## Bacillus subtilis bmrR Multidrug-efflux transporter 1 regulator

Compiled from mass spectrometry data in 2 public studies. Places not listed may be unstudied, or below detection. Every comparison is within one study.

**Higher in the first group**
- 3% ethanol (60 min) vs untreated, in rsbRA/rsbS stop-codon strain, in Bacillus subtilis PY79 cells with stop codons in rsbRA and rsbS and deletion of other stressosome components: quantified only in Stop ethanol (n=3)
- 20 h vs 8 h of biofilm growth, in pellicle biofilm of Bacillus subtilis NCIB 3610: 1.8-fold (n=3)
- 32 h vs 8 h of biofilm growth, in pellicle biofilm of Bacillus subtilis NCIB 3610: 2.1-fold (n=3)